**mtx1a, Metaxin in Danio rerio [A2THY5]**

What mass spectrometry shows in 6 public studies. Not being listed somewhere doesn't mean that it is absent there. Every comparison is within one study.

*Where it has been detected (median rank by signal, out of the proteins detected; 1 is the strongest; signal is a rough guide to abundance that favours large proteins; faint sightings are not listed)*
• liver	rank 2200 of 5200 (1 study)
• sperm	rank 2400 of 4700 (1 study)
• PAC2 cells	rank 3700 of 6400 (1 study)
• ventricle	rank 3400 of 5000 (1 study)
• atrium	rank 3500 of 5300 (1 study)
• larva	rank 4000 of 6000 (1 study)
• larval trunk	rank 4700 of 6800 (1 study)